LOC123137946 ATP synthase subunit O mitochondrial in Triticum aestivum

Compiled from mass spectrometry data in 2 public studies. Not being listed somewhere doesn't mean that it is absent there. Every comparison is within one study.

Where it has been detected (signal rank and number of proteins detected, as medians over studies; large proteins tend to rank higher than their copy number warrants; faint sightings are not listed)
• root [#660 of 6100 (1 study)]
• leaf [#850 of 4100 (1 study)]

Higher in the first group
• leaves of hydroponically grown wheat seedlings (cultivar Leningradskaya 6) | drought (20% PEG-6000, 8 days) vs control | 1.3× (n=3)